**At1g50010, Putative tubulin alpha-2/alpha-4 chain, Arabidopsis thaliana**

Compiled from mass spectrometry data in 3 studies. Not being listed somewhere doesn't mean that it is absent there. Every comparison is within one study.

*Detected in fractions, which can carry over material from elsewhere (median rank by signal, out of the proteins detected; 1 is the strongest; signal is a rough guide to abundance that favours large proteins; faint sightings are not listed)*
• hypocotyl, membranes — rank 10 of 910 (1 study)
• cultured cells, clathrin-coated vesicles — rank 430 of 3400 (1 study)
• hypocotyl, cytosol — rank 730 of 2900 (1 study)

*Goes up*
• leaves of 5-week-old Arabidopsis thaliana Col-0 plants; 8 h high light vs normal light: 1.6× (n=4)